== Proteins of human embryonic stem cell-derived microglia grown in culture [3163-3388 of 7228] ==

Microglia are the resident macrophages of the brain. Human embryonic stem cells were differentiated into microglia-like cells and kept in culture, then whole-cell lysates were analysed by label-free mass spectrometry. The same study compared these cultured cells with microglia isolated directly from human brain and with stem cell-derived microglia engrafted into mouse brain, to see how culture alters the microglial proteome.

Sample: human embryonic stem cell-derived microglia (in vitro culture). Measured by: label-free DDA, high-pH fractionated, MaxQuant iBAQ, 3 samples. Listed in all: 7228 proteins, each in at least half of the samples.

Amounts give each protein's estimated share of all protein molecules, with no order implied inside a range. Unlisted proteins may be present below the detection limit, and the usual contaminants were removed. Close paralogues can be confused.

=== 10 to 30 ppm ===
Protein ABHD15 (ABHD15) [Q6UXT9]
Arf-GAP with dual PH domain-containing protein 1 (ADAP1) [O75689]
Arf-GAP with GTPase, ANK repeat and PH domain-containing protein 3 (AGAP3) [Q96P47]
Aldehyde dehydrogenase family 3 member B1 (ALDH3B1) [P43353]
Succinate-semialdehyde dehydrogenase, mitochondrial (ALDH5A1) [P51649]
E3 ubiquitin-protein ligase AMFR (AMFR) [Q9UKV5]
AMP deaminase 2 (AMPD2) [Q01433]
Brefeldin A-inhibited guanine nucleotide-exchange protein 1 (ARFGEF1) [Q9Y6D6]
AT-rich interactive domain-containing protein 3A (ARID3A) [Q99856]
ADP-ribosylation factor-like protein 2-binding protein (ARL2BP) [Q9Y2Y0]
Armadillo repeat-containing protein 8 (ARMC8) [Q8IUR7]
Pre-mRNA-splicing factor SPF27 (BCAS2) [O75934]
2-oxoisovalerate dehydrogenase subunit beta, mitochondrial (BCKDHB) [P21953]
Protein bicaudal D homolog 2 (BICD2) [Q8TD16]
Vesicle transport protein SEC20 (BNIP1) [Q12981]
Caspase-4 (CASP4) [P49662]
Coiled-coil and C2 domain-containing protein 1B (CC2D1B) [Q5T0F9]
Lymphocyte function-associated antigen 3 (CD58) [P19256]
Ubiquitin-conjugating enzyme E2 R1 (CDC34) [P49427]
Cofilin-2 (CFL2) [Q9Y281]
MICOS complex subunit MIC25 (CHCHD6) [Q9BRQ6]
Chitotriosidase-1 (CHIT1) [Q13231]
Chromatin accessibility complex protein 1 (CHRAC1) [Q9NRG0]
Cytoskeleton-associated protein 4 (CKAP4) [Q07065]
CAP-Gly domain-containing linker protein 1 (CLIP1) [P30622]
Clusterin (CLU) [P10909]
Clustered mitochondria protein homolog (CLUH) [O75153]
Carboxymethylenebutenolidase homolog (CMBL) [Q96DG6]
Chemerin-like receptor 1 (CMKLR1) [Q99788]
Cytochrome c oxidase assembly factor 7 (COA7) [Q96BR5]
COP9 signalosome complex subunit 7b (COPS7B) [Q9H9Q2]
Cartilage-associated protein (CRTAP) [O75718]
Macrophage colony-stimulating factor 1 (CSF1) [P09603]
Casein kinase I isoform delta (CSNK1D) [P48730]
Cleavage stimulation factor subunit 3 (CSTF3) [Q12996]
Beta-catenin-like protein 1 (CTNNBL1) [Q8WYA6]
Cathepsin G (CTSG) [P08311]
Cullin-4B (CUL4B) [Q13620]
Cytochrome b5 (CYB5A) [P00167]
Lanosterol 14-alpha demethylase (CYP51A1) [Q16850]
Lariat debranching enzyme (DBR1) [Q9UK59]
m7GpppX diphosphatase (DCPS) [Q96C86]
Probable ATP-dependent RNA helicase DDX23 (DDX23) [Q9BUQ8]
Dehydrogenase/reductase SDR family member 7B (DHRS7B) [Q6IAN0]
Exosome complex exonuclease RRP44 (DIS3) [Q9Y2L1]
Dedicator of cytokinesis protein 4 (DOCK4) [Q8N1I0]
Docking protein 2 (DOK2) [O60496]
Dihydropyrimidinase-related protein 5 (DPYSL5) [Q9BPU6]
EH domain-binding protein 1-like protein 1 (EHBP1L1) [Q8N3D4]
Eukaryotic translation initiation factor 4 gamma 3 (EIF4G3) [O43432]
ER membrane protein complex subunit 4 (EMC4) [Q5J8M3]
Transcription and mRNA export factor ENY2 (ENY2) [Q9NPA8]
Epidermal growth factor receptor kinase substrate 8 (EPS8) [Q12929]
Erbin (ERBIN) [Q96RT1]
Exocyst complex component 6 (EXOC6) [Q8TAG9]
Exosome complex component CSL4 (EXOSC1) [Q9Y3B2]
Exosome complex component RRP42 (EXOSC7) [Q15024]
Protein FAM98A (FAM98A) [Q8NCA5]
Pre-mRNA 3'-end-processing factor FIP1 (FIP1L1) [Q6UN15]
FAD-dependent oxidoreductase domain-containing protein 1 (FOXRED1) [Q96CU9]
pre-rRNA 2'-O-ribose RNA methyltransferase FTSJ3 (FTSJ3) [Q8IY81]
N-acetylgalactosamine kinase (GALK2) [Q01415]
Golgi-specific brefeldin A-resistance guanine nucleotide exchange factor 1 (GBF1) [Q92538]
Glycine cleavage system H protein, mitochondrial (GCSH) [P23434]
Ganglioside-induced differentiation-associated protein 1 (GDAP1) [Q8TB36]
Gamma-glutamylaminecyclotransferase (GGACT) [Q9BVM4]
GRB10-interacting GYF protein 2 (GIGYF2) [Q6Y7W6]
Glycolipid transfer protein (GLTP) [Q9NZD2]
Guanine nucleotide-binding protein G(i) subunit alpha-1 (GNAI1) [P63096]
Golgin subfamily A member 2 (GOLGA2) [Q08379]
Golgi integral membrane protein 4 (GOLIM4) [O00461]
GPN-loop GTPase 1 (GPN1) [Q9HCN4]
Protein GPR108 (GPR108) [Q9NPR9]
G-protein-signaling modulator 3 (GPSM3) [Q9Y4H4]
Histone H3.1 (H3C1/H3C15/H3-4/…) [P68431]
Histidine--tRNA ligase, mitochondrial (HARS2) [P49590]
Proheparin-binding EGF-like growth factor (HBEGF) [Q99075]
Guanosine-3',5'-bis(diphosphate) 3'-pyrophosphohydrolase MESH1 (HDDC3) [Q8N4P3]
E3 ubiquitin-protein ligase HECTD3 (HECTD3) [Q5T447]
Heat shock 70 kDa protein 14 (HSPA14) [Q0VDF9]
Serine protease HTRA2, mitochondrial (HTRA2) [O43464]
Iron-sulfur cluster assembly factor IBA57, mitochondrial (IBA57) [Q5T440]
Interferon-induced protein 44 (IFI44) [Q8TCB0]
Protein Red (IK) [Q13123]
Protein IMPACT (IMPACT) [Q9P2X3]
Phosphatidylinositol 3,4,5-trisphosphate 5-phosphatase 2 (INPPL1) [O15357]
Interferon regulatory factor 2-binding protein 2 (IRF2BP2) [Q7Z5L9]
Inositol-tetrakisphosphate 1-kinase (ITPK1) [Q13572]
Inositol 1,4,5-trisphosphate receptor-interacting protein (ITPRIP) [Q8IWB1]
Katanin p80 WD40 repeat-containing subunit B1 (KATNB1) [Q9BVA0]
Leucine carboxyl methyltransferase 1 (LCMT1) [Q9UIC8]
Protein lin-28 homolog B (LIN28B) [Q6ZN17]
Endothelial lipase (LIPG) [Q9Y5X9]
Lipase maturation factor 2 (LMF2) [Q9BU23]
Microtubule-actin cross-linking factor 1, isoforms 1/2/3/4/5 (MACF1) [Q9UPN3]
Protein MAK16 homolog (MAK16) [Q9BXY0]
Alpha-mannosidase 2 (MAN2A1) [Q16706]
Epididymis-specific alpha-mannosidase (MAN2B2) [Q9Y2E5]
MARCKS-related protein (MARCKSL1) [P49006]
Megakaryocyte-associated tyrosine-protein kinase (MATK) [P42679]
Protein max (MAX) [P61244]
DNA replication licensing factor MCM3 (MCM3) [P25205]
Major facilitator superfamily domain-containing protein 10 (MFSD10) [Q14728]
Mitochondrial pyruvate carrier 1 (MPC1) [Q9Y5U8]
Myelin protein zero-like protein 1 (MPZL1) [O95297]
Large ribosomal subunit protein uL2m (MRPL2) [Q5T653]
Large ribosomal subunit protein mL50 (MRPL50) [Q8N5N7]
Large ribosomal subunit protein mL65 (MRPS30) [Q9NP92]
Methylenetetrahydrofolate reductase (NADPH) (MTHFR) [P42898]
Myotubularin (MTM1) [Q13496]
Multivesicular body subunit 12A (MVB12A) [Q96EY5]
Interferon-induced GTP-binding protein Mx2 (MX2) [P20592]
Putative uncharacterized protein MYH16 (MYH16) [Q9H6N6]
Myosin light chain 1/3, skeletal muscle isoform (MYL1) [P05976]
N-alpha-acetyltransferase 25, NatB auxiliary subunit (NAA25) [Q14CX7]
Baculoviral IAP repeat-containing protein 1 (NAIP) [Q13075]
Nuclear cap-binding protein subunit 2 (NCBP2) [P52298]
NADH dehydrogenase [ubiquinone] 1 alpha subcomplex assembly factor 3 (NDUFAF3) [Q9BU61]
Negative elongation factor A (NELFA) [Q9H3P2]
Nuclear factor NF-kappa-B p105 subunit (NFKB1) [P19838]
Nuclear factor NF-kappa-B p100 subunit (NFKB2) [Q00653]
Nucleolar protein 16 (NOP16) [Q9Y3C1]
5'-nucleotidase domain-containing protein 1 (NT5DC1) [Q5TFE4]
Acyl-coenzyme A diphosphatase NUDT19 (NUDT19) [A8MXV4]
Nuclear pore complex protein Nup133 (NUP133) [Q8WUM0]
Nuclear pore complex protein Nup153 (NUP153) [P49790]
Nuclear pore complex protein Nup160 (NUP160) [Q12769]
Nucleoporin NUP35 (NUP35) [Q8NFH5]
Nuclear pore complex protein Nup50 (NUP50) [Q9UKX7]
UDP-N-acetylglucosamine--peptide N-acetylglucosaminyltransferase 110 kDa subunit (OGT) [O15294]
Alpha-1-acid glycoprotein 1 (ORM1) [P02763]
Protein OS-9 (OS9) [Q13438]
Oxysterol-binding protein-related protein 3 (OSBPL3) [Q9H4L5]
Protein mono-ADP-ribosyltransferase PARP14 (PARP14) [Q460N5]
Prenylcysteine oxidase 1-like (PCYOX1L) [Q8NBM8]
Sister chromatid cohesion protein PDS5 homolog A (PDS5A) [Q29RF7]
GPI-anchor transamidase component PIGT (PIGT) [Q969N2]
Pleckstrin homology domain-containing family B member 2 (PLEKHB2) [Q96CS7]
Pleckstrin homology domain-containing family F member 2 (PLEKHF2) [Q9H8W4]
Plexin-C1 (PLXNC1) [O60486]
Protein O-glucosyltransferase 3 (POGLUT3) [Q7Z4H8]
Phosphopantothenoylcysteine decarboxylase (PPCDC) [Q96CD2]
E3 ubiquitin-protein ligase PPP1R11 (PPP1R11) [O60927]
Calcineurin subunit B type 1 (PPP3R1) [P63098]
Serine/threonine-protein phosphatase 6 regulatory subunit 3 (PPP6R3) [Q5H9R7]
Serine/threonine-protein kinase PRP4 homolog (PRP4K) [Q13523]
U4/U6 small nuclear ribonucleoprotein Prp3 (PRPF3) [O43395]
Proline-rich protein 14 (PRR14) [Q9BWN1]
Pseudouridylate synthase 1 homolog (PUS1) [Q9Y606]
Periodic tryptophan protein 1 homolog (PWP1) [Q13610]
Ras-related protein Rab-12 (RAB12) [Q6IQ22]
Ras-related protein Rab-24 (RAB24) [Q969Q5]
Ras-related protein Rab-43 (RAB43) [Q86YS6]
Rab9 effector protein with kelch motifs (RABEPK) [Q7Z6M1]
Rab5 GDP/GTP exchange factor (RABGEF1) [Q9UJ41]
Rab-like protein 3 (RABL3) [Q5HYI8]
Ribonucleoprotein PTB-binding 1 (RAVER1) [Q8IY67]
Retinoid-binding protein 7 (RBP7) [Q96R05]
Retinol dehydrogenase 10 (RDH10) [Q8IZV5]
Proto-oncogene c-Rel (REL) [Q04864]
All-trans-retinol 13,14-reductase (RETSAT) [Q6NUM9]
Oligoribonuclease, mitochondrial (REXO2) [Q9Y3B8]
E3 ubiquitin-protein ligase RNF114 (RNF114) [Q9Y508]
E3 ubiquitin-protein ligase RNF170 (RNF170) [Q96K19]
Ribonucleoside-diphosphate reductase subunit M2 B (RRM2B) [Q7LG56]
Selenocysteine lyase (SCLY) [Q96I15]
N-terminal kinase-like protein (SCYL1) [Q96KG9]
Protein transport protein Sec16A (SEC16A) [O15027]
Selenoprotein S (SELENOS) [Q9BQE4]
Thioredoxin reductase-like selenoprotein T (SELENOT) [P62341]
Alpha-1-antichymotrypsin (SERPINA3) [P01011]
Plasma serine protease inhibitor (SERPINA5) [P05154]
Small glutamine-rich tetratricopeptide repeat-containing protein beta (SGTB) [Q96EQ0]
SLAIN motif-containing protein 2 (SLAIN2) [Q9P270]
Solute carrier family 15 member 4 (SLC15A4) [Q8N697]
Mitochondrial dicarboxylate carrier (SLC25A10) [Q9UBX3]
Solute carrier family 25 member 35 (SLC25A35) [Q3KQZ1]
SLC35A4 upstream open reading frame protein (SLC35A4) [L0R6Q1]
Large neutral amino acids transporter small subunit 1 (SLC7A5) [Q01650]
Solute carrier organic anion transporter family member 2B1 (SLCO2B1) [O94956]
SWI/SNF complex subunit SMARCC2 (SMARCC2) [Q8TAQ2]
Sorting nexin-10 (SNX10) [Q9Y5X0]
Sperm-associated antigen 7 (SPAG7) [O75391]
Spectrin beta chain, non-erythrocytic 1 (SPTBN1) [Q01082]
Serine/arginine repetitive matrix protein 2 (SRRM2) [Q9UQ35]
Serine/arginine-rich splicing factor 11 (SRSF11) [Q05519]
Signal transducing adapter molecule 2 (STAM2) [O75886]
StAR-related lipid transfer protein 3 (STARD3) [Q14849]
Signal transducer and activator of transcription 2 (STAT2) [P52630]
Starch-binding domain-containing protein 1 (STBD1) [O95210]
Serine/threonine-protein kinase 11-interacting protein (STK11IP) [Q8N1F8]
Syntaxin-16 (STX16) [O14662]
Syntaxin-binding protein 1 (STXBP1) [P61764]
Transport and Golgi organization protein 2 homolog (TANGO2) [Q6ICL3]
Threonine--tRNA ligase, mitochondrial (TARS2) [Q9BW92]
Carabin (TBC1D10C) [Q8IV04]
TBC1 domain family member 9B (TBC1D9B) [Q66K14]
Tubulin-specific chaperone D (TBCD) [Q9BTW9]
Testin (TES) [Q9UGI8]
THO complex subunit 3 (THOC3) [Q96J01]
Transmembrane 7 superfamily member 3 (TM7SF3) [Q9NS93]
Transmembrane 9 superfamily member 1 (TM9SF1) [O15321]
Trafficking protein particle complex subunit 11 (TRAPPC11) [Q7Z392]
Trafficking protein particle complex subunit 12 (TRAPPC12) [Q8WVT3]
E3 ubiquitin-protein ligase TRIM65 (TRIM65) [Q6PJ69]
Tetraspanin-15 (TSPAN15) [O95858]
Tetraspanin-6 (TSPAN6) [O43657]
Gamma-tubulin complex component 2 (TUBGCP2) [Q9BSJ2]
Thioredoxin domain-containing protein 9 (TXNDC9) [O14530]
U2 snRNP-associated SURP motif-containing protein (U2SURP) [O15042]
Ubiquitin-associated protein 2 (UBAP2) [Q5T6F2]
Ubiquitin-associated and SH3 domain-containing protein B (UBASH3B) [Q8TF42]
Ubiquitin-conjugating enzyme E2 E1 (UBE2E1) [P51965]
Ubiquitin-conjugating enzyme E2 H (UBE2H) [P62256]
Ubiquilin-2 (UBQLN2) [Q9UHD9]
E3 ubiquitin-protein ligase UBR4 (UBR4) [Q5T4S7]
Nucleolar transcription factor 1 (UBTF) [P17480]
Ubiquitin-conjugating enzyme E2 variant 3 (UEVLD) [Q8IX04]
Vacuolar protein sorting-associated protein 51 homolog (VPS51) [Q9UID3]
WD repeat-containing protein 44 (WDR44) [Q5JSH3]
WD repeat-containing protein 81 (WDR81) [Q562E7]
Wolframin (WFS1) [O76024]
Serine/threonine-protein kinase WNK1 (WNK1) [Q9H4A3]
Protein YIF1A (YIF1A) [O95070]
Zinc finger protein 330 (ZNF330) [Q9Y3S2]
Centromere/kinetochore protein zw10 homolog (ZW10) [O43264]